# Mus musculus Baz2a Bromodomain adjacent to zinc finger domain protein 2A

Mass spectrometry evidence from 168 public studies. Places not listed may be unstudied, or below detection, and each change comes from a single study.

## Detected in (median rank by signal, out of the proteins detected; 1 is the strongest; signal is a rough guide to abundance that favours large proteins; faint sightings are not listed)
- spinal cord macrophages | rank 180 of 8400 (1 study)
- blood myeloid cells | rank 490 of 6000 (1 study)
- MIN6 cells | rank 890 of 8300 (1 study)
- muscle stem cells | rank 810 of 6900 (1 study)
- MEF cells | rank 810 of 5100 (1 study)
- visceral adipose tissue | rank 910 of 6300 (2 studies, 460 to 1400)
- subcutaneous adipose tissue | rank 920 of 6200 (2 studies, 710 to 1100)
- ovary | rank 1100 of 7900 (1 study)
- paw skin | rank 1100 of 6900 (2 studies)
- sciatic nerve | rank 1100 of 7000 (3 studies, 920 to 1500)
- primary neurons | rank 1400 of 9200 (1 study)
- spermatocytes | rank 1300 of 7000 (1 study)
- tenocytes | rank 1200 of 6200 (1 study)
- spermatogonia | rank 1200 of 5900 (2 studies, 1100 to 1300)
- nucleus pulposus | rank 1000 of 4300 (1 study)
- MH22a cells | rank 1400 of 6300 (1 study)
- pluripotent stem cells | rank 1500 of 7000 (1 study)
- γδT17 cells | rank 1400 of 6100 (1 study)
- induced regulatory T cells | rank 1200 of 3800 (1 study)
- Hepa 1-6 cells | rank 1700 of 7800 (1 study)
- ML-1 cells | rank 1600 of 7000 (1 study)
- CGR8 cells | rank 1600 of 6000 (1 study)
- gastruloids | rank 1500 of 5000 (1 study)
- colon epithelial cells | rank 1900 of 7300 (2 studies, 1300 to 2500)
- bone marrow-derived macrophages | rank 1900 of 7100 (4 studies, 580 to 2900)
- colon | rank 2200 of 8800 (3 studies, 1100 to 6300)
- activated CD4+ T cells | rank 1600 of 4600 (2 studies, 1500 to 1700)
- embryonic stem cells | rank 1700 of 5000 (22 studies, middle half 1100 to 1900)
- lung adenocarcinoma cells | rank 1900 of 5500 (1 study)
- Th17 cells | rank 2000 of 6000 (1 study)
- primary myoblasts | rank 2000 of 6000 (1 study)
- NIH-3T3 cells | rank 1800 of 4800 (2 studies, 1100 to 2400)
- dorsal root ganglion | rank 2400 of 8800 (2 studies, 2100 to 2700)
- bone marrow inflammatory monocytes | rank 2100 of 6700 (1 study)
- J774A.1 cells | rank 2000 of 5900 (1 study)
- Paneth cells | rank 1800 of 4600 (1 study)
- adipose tissue | rank 2200 of 6500 (1 study)
- round spermatids | rank 2100 of 6100 (2 studies, 1100 to 3200)
- Paneth cells (Mus musculus with Salmonella enterica) | rank 1900 of 4600 (1 study)
- E0771 cells | rank 2300 of 6000 (1 study)
- NSC-34 cells | rank 2400 of 6300 (1 study)
- embryo | rank 2300 of 5700 (1 study)
- embryonic fibroblasts | rank 2700 of 7700 (7 studies, 1100 to 4900)
- brown adipose tissue | rank 2400 of 6100 (3 studies, 2000 to 4200)
- colon epithelium (Mus musculus with Citrobacter rodentium) | rank 2500 of 6300 (1 study)
- heart | rank 2400 of 5400 (4 studies, 1100 to 4200)
- immortalized bone marrow-derived macrophages | rank 2600 of 6300 (1 study)
- C2C12 cells | rank 2900 of 7200 (1 study)
- T cells | rank 2900 of 6800 (2 studies, 2500 to 3400)
- intestine | rank 3200 of 7800 (2 studies, 2500 to 3800)
- intestinal epithelial cells | rank 3100 of 7300 (1 study)
- blood progenitor cells | rank 3300 of 8300 (1 study)
- lymph node T cells | rank 3100 of 7000 (1 study)
- naive CD4+ T cells | rank 2400 of 4200 (2 studies, 2200 to 2700)
- small intestine epithelium | rank 2600 of 4900 (1 study)
- Th2 cells | rank 3300 of 7200 (2 studies, 3100 to 3400)
- MutuDC cells | rank 3100 of 6400 (1 study)
- head | rank 3000 of 5800 (1 study)
- testis | rank 3400 of 7200 (5 studies, 100 to 4100)
- pancreas | rank 3600 of 7900 (1 study)
- blastocyst | rank 2700 of 4400 (3 studies, 850 to 2800)
- CD4+ T cells | rank 3400 of 7100 (5 studies, 2700 to 4000)
- forearm bone | rank 3300 of 6400 (1 study)
- Neuro-2a cells | rank 3500 of 7200 (2 studies, 3300 to 3800)
- lineage-negative bone marrow cells | rank 2700 of 4000 (1 study)
- femur | rank 3300 of 6200 (1 study)
- lung tumor | rank 2800 of 4400 (1 study)
- glomeruli | rank 4200 of 9700 (1 study)
- anterior presomitic mesoderm | rank 3700 of 7500 (1 study)
- B cells | rank 3500 of 6800 (2 studies, 3000 to 3900)
- spleen | rank 3800 of 7900 (4 studies, 2800 to 5700)
- retinal progenitor cells | rank 2900 of 4700 (1 study)
- late 2-cell embryo | rank 3100 of 5200 (2 studies, 2700 to 3500)
- stomach | rank 3900 of 8000 (2 studies, 2300 to 5400)
- pancreatic cancer cells | rank 3600 of 7100 (1 study)
- BMA3.1A7 cells | rank 3300 of 5500 (1 study)
- activated B cells | rank 3900 of 7800 (2 studies, 3400 to 4300)
- posterior presomitic mesoderm | rank 3800 of 7400 (1 study)
- thymus | rank 4000 of 8000 (1 study)
- cytotoxic T cells | rank 3700 of 6600 (5 studies, 3400 to 4200)
- CD8+ T cells | rank 3700 of 6800 (10 studies, middle half 3100 to 4300)
- pelvis | rank 3600 of 6100 (1 study)
- somites | rank 4000 of 7500 (1 study)
- ileum | rank 3600 of 6100 (1 study)
- hepatoma cells | rank 4400 of 8600 (1 study)
- B16-F10 cells | rank 4200 of 7400 (1 study)
- AML cells | rank 3600 of 5600 (1 study)
- distal colon | rank 3800 of 6000 (1 study)
- N9 microglia | rank 3900 of 6300 (1 study)
- proximal colon | rank 3900 of 5900 (1 study)
- small cell lung cancer cells | rank 3900 of 5700 (1 study)
- splenic red pulp macrophages | rank 4400 of 6400 (1 study)
- mast cells | rank 4600 of 6600 (1 study)
- kidney glomerulus | rank 5300 of 8800 (1 study)
- liver | rank 5100 of 7400 (5 studies, 2600 to 7300)
- IMG microglial cells | rank 5400 of 8100 (1 study)

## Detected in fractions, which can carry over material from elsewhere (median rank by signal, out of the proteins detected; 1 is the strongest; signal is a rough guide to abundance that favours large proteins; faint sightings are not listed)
- pluripotent stem cells, chromatin | rank 340 of 5600 (1 study)
- embryonic stem cells, chromatin | rank 350 of 3400 (6 studies, 160 to 480)
- early differentiated embryonic stem cells, chromatin | rank 600 of 4200 (1 study)
- leptotene/zygotene spermatocytes, chromatin | rank 380 of 1700 (1 study)
- pachytene/diplotene/diakinesis spermatocytes, chromatin | rank 440 of 2000 (1 study)
- hepatic stellate cells, cytosol | rank 550 of 3100 (1 study)
- epiblast stem cells, chromatin | rank 720 of 4000 (1 study)
- embryonic stem cells, nucleus | rank 980 of 4900 (2 studies, 860 to 1100)
- hepatic stellate cells, membranes | rank 880 of 3900 (1 study)
- embryonic stem cells, mitotic chromosomes | rank 860 of 3100 (1 study)
- C2C12 cells, cytoplasm | rank 1500 of 6900 (1 study)
- bone marrow, membranes | rank 1700 of 8900 (1 study)
- stem cells, chromatin | rank 1300 of 4600 (1 study)
- C2C12 cells, nucleus | rank 1600 of 5800 (1 study)
- bone marrow, cytoplasm | rank 2200 of 8000 (1 study)

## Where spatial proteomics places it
- nuclear chromatin | E14TG2a cells
- chromatin | E14TG2a cells

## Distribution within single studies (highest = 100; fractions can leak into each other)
- blastocyst 100, morula 50, 8-cell embryo 42, 4-cell embryo 20, down to late 1-cell embryo 4
- sciatic nerve 100, paw skin 72, dorsal root ganglion 31
- fractions of neural stem cells: nucleus 100, cytosol 50, whole 30

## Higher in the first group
- mouse oocytes and preimplantation embryos; 8-cell embryo vs 4-cell embryo: 2.1× (n=3)
- secreted proteins in concentrated culture supernatant of mouse 9091 pancreatic cancer cells; trametinib plus nintedanib (7 days) vs untreated: quantified only in 9091 day 7 (n=3)
- primary B cells from mouse lymph nodes; activated vs naive: 1.7× (n=3)
- splenic CD23+ B cells from mice, purified and stimulated in vitro; TLR9 ligand added vs none, in wild-type B cells stimulated with anti-IgM and anti-CD40: 1.7× (n=4)
- splenic CD23+ B cells from mice, purified and stimulated in vitro; TLR9 ligand added vs none, in Rock1 knockout B cells stimulated with anti-IgM and anti-CD40: 1.7× (n=4)
- B cells purified from lymph nodes of adult C57BL/6 mice; anti-CD40 + IL-4 (40 h) vs naive: 1.7× (n=3)
- B cells purified from lymph nodes of adult C57BL/6 mice; anti-IgM + anti-CD40 + IL-4 (40 h) vs naive: 1.8× (n=3)
- B cells purified from lymph nodes of adult C57BL/6 mice; anti-IgM + IL-4 (40 h) vs naive: 1.8× (n=3)
- blastocysts from C57BL/6J female x PWK/PhJ male mice, cultured in vitro from 8-cell embryos vs full-grown oocytes of C57BL/6J female mice; blastocyst vs full-grown oocyte: quantified only in Blastocyst (n=2)
- mouse embryonic fibroblasts and early iPSC colonies during reprogramming with Yamanaka factors; CYLD-deficient vs wild-type, day 4 of reprogramming: 1.5× (n=3)
- mouse embryonic fibroblasts and early iPSC colonies during reprogramming with Yamanaka factors; day 3 vs day 0 of reprogramming, wild-type: 1.6× (n=3)
- mouse embryonic fibroblasts and early iPSC colonies during reprogramming with Yamanaka factors; day 3 vs day 0 of reprogramming, CYLD-deficient: 2.2× (n=3)
- chromatin purified by SPACE from 46C mouse embryonic stem cells; 2i + LIF medium vs serum + LIF medium: 1.7× (n=2)
- neutrophils differentiated from mouse Hoxb8 cells for 4 days vs mouse Hoxb8 cell-derived progenitors, before differentiation; day 4 neutrophils vs day 0 progenitors, control cells: 1.5× (n=3)
- quiescent primary lung fibroblasts from mice, grown to confluence in culture; 32 °C vs 37 °C, both in 350 mOsm/l medium: 1.3× (n=2)
- pancreas of mice; cerulein-induced acute pancreatitis vs sham: 1.6× (n=6)

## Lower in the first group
- primary B cells from mouse lymph nodes; MYCi361 vs untreated, both activated: 1.5× (n=3)
- mouse embryonic stem cells (E14TG2a) differentiated towards epiblast-like cells; 48 h of epiblast-like cell induction vs untreated: 1.5× (n=4)
- mouse embryonic stem cells (E14TG2a) differentiated towards epiblast-like cells; 72 h of epiblast-like cell induction vs untreated: 1.7× (n=4)
- mouse embryonic stem cell-derived gastruloids; 48 h vs 0 h: 1.9× (n=3)
- mouse embryonic stem cell-derived gastruloids; 72 h vs 0 h: 1.7× (n=3)
- mouse embryonic stem cell-derived gastruloids; 96 h vs 0 h: 1.9× (n=3)
- mouse embryonic stem cell-derived gastruloids; 120 h vs 0 h: 2.1× (n=3)
- cultured primary mouse mast cells; IgE and IL-4 vs untreated: 2.1× (n=4)
- cultured primary mouse mast cells; IgE, IL-4 and IL-33 vs untreated: 1.6× (n=4)
- testes of adult mice; Mov10l1 conditional knockout vs littermate control: 1.5× (n=5)

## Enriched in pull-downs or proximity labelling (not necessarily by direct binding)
- nuclear extracts of mouse embryonic stem cells incubated with beads; Klf2 pull-down vs control pull-down: 2.2× (n=2, technical repeats)
- anti-GFP pull-downs from nuclear extracts of mouse E14 embryonic stem cells; Mta2-GFP pull-down vs untagged control pull-down: 2.7× (n=3, technical repeats)
- anti-GFP pull-downs from nuclear extracts of mouse E14 embryonic stem cells; Mta2-GFP pull-down vs untagged control pull-down, both after Mbd3 deletion: 2.3× (n=3, technical repeats)
- streptavidin pull-downs of nuclear lysates from mouse embryonic stem cells expressing BASU-tagged constructs; CBX1 reader-BASU pull-down vs nuclear BASU alone: 2.4× (n=4)
- streptavidin pull-downs of nuclear lysates from mouse embryonic stem cells expressing BASU-tagged constructs; CBX7 reader-BASU pull-down vs nuclear BASU alone: 2.3× (n=4)
- streptavidin pull-downs of nuclear lysates from mouse embryonic stem cells expressing BASU-tagged constructs; MBD1 MBD reader-BASU pull-down vs nuclear BASU alone: 2.3× (n=4)
- streptavidin pull-downs after antibody-targeted ProtA-Turbo biotinylation in mouse embryonic stem cells; H3K9me3-targeted ProtA-Turbo vs IgG-targeted control, in Suv39h wild-type cells: 2.1× (n=2)
- anti-FLAG pull-downs from nuclear lysates of mouse embryonic stem cells; Smarca5-FLAG pull-down vs untagged wild-type control pull-down: 130× (n=3)
- anti-KLF5 and control IgG immunoprecipitations from mouse E14 embryonic stem cells; KLF5 antibody pull-down vs IgG control: quantified only in ESC KLF5 (n=3)

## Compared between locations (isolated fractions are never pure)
- Mus musculus; dorsal spinal cord vs dorsal root ganglia: quantified only in DRG (n=6)
- FACS-sorted cells from mouse embryonic stem cell-derived gastruloids; BFP-positive vs reporter-negative cells: 1.8× higher (n=3)
- Mus musculus nuclear extract; kidney vs liver, ZT10: quantified only in Kidney ZT10 (n=3)
- Mus musculus nuclear extract; lung vs liver, ZT10: quantified only in Lung ZT10 (n=3)
- mouse neural stem cells; nucleus vs whole cell input: 3.3× higher (n=4)
- mouse neural stem cells; nucleus vs cytosol: 2× higher (n=4)

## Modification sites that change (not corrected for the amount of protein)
- S1174 phosphorylation (Q91YE5): mouse Ba/F3 pro-B cells expressing JAK2; JAK2 V617F vs wild-type JAK2, both untreated: 2.1× lower (n=4)
- S135 phosphorylation (Q91YE5): mouse Ba/F3 pro-B cells expressing JAK2; JAK2 V617F vs wild-type JAK2, both untreated: 3.5× lower (n=4)
- S135 phosphorylation (Q91YE5): mouse Ba/F3 pro-B cells expressing JAK2; EPO vs untreated, wild-type JAK2: 2.6× lower (n=4)
- S135 phosphorylation (Q91YE5): mouse Ba/F3 pro-B cells expressing JAK2 V617F; Ybx1 shRNA knockdown vs non-targeting shRNA: 1.5× lower (n=4)
- S1356 phosphorylation (Q91YE5): mouse Ba/F3 pro-B cells expressing JAK2; JAK2 V617F vs wild-type JAK2, both untreated: 2.4× higher (n=4)
- S1372 phosphorylation (UID85650): mouse IB10 embryonic stem cells; 0.1 Gy X-rays vs unirradiated, 0.5 h after irradiation: 1.5× higher (n=6)
- S1372 phosphorylation (UID85650): mouse IB10 embryonic stem cells; 1 Gy X-rays vs unirradiated, 0.5 h after irradiation: 1.7× higher (n=6)
- S1374 and/or S1377 phosphorylation (Q91YE5): mouse Ba/F3 cells expressing FLT3-ITD with the insertion in the juxtamembrane domain; quizartinib (1.5 h) vs untreated: 2.2× lower (n=4)
- S1375 phosphorylation (UID85651): mouse IB10 embryonic stem cells; 0.1 Gy X-rays vs unirradiated, 0.5 h after irradiation: 1.6× higher (n=6)
- S1375 phosphorylation (UID85651): mouse IB10 embryonic stem cells; 1 Gy X-rays vs unirradiated, 0.5 h after irradiation: 1.6× higher (n=6)
- S1379 phosphorylation (UID85652): mouse IB10 embryonic stem cells; 1 Gy X-rays vs unirradiated, 5 min after irradiation: 1.7× higher (n=6)
- S1379 phosphorylation (UID85652): mouse IB10 embryonic stem cells; 1 Gy X-rays vs unirradiated, 0.5 h after irradiation: 1.7× higher (n=6)
- S1383 phosphorylation (Q91YE5): mouse Ba/F3 pro-B cells expressing JAK2; JAK2 V617F vs wild-type JAK2, both untreated: 1.9× higher (n=4)
- S1383 phosphorylation (Q91YE5): mouse Ba/F3 cells expressing FLT3-ITD with the insertion in the juxtamembrane domain; quizartinib (24 h) vs untreated: 2.9× lower (n=4)
- S1734 phosphorylation (Q91YE5): mouse embryonic stem cells (E14TG2a) differentiated towards epiblast-like cells; 72 h of epiblast-like cell induction vs untreated: 3.8× lower (n=4)